## Phosphoserine phosphatase (HVO_0880), Haloferax volcanii

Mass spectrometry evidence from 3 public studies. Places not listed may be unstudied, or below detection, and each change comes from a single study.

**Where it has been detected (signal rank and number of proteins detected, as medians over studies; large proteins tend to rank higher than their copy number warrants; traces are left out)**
cultured cells: #62 of 2100 (2 studies, 15 to 110)

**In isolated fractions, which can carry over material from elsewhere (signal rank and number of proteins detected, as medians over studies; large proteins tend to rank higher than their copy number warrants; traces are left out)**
cultured cells, membranes: #140 of 2200 (1 study)
cultured cells, soluble fraction: #490 of 2200 (1 study)